RPL3 Large ribosomal subunit protein uL3 in Oryza sativa [P35684]

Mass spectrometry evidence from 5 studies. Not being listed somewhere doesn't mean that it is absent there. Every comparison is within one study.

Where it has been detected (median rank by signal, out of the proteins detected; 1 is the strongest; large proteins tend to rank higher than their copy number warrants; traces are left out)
• seed [no. 120 of 6000 (1 study)]
• leaf [no. 180 of 7500 (3 studies, 170 to 250)]
• shoot (Oryza sativa with Rhizoctonia solani) [no. 190 of 4300 (1 study)]
• shoot [no. 250 of 4300 (1 study)]
• cultured cells [no. 1200 of 1900 (1 study)]

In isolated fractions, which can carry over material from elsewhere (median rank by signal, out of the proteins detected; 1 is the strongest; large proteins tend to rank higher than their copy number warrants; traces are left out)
• shoot, extracellular vesicles [no. 110 of 3900 (1 study)]
• shoot, extracellular vesicles (Oryza sativa with Rhizoctonia solani) [no. 140 of 3300 (1 study)]

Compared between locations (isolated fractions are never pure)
• Oryza sativa; seed vs leaf: 2.5-fold higher (n=3)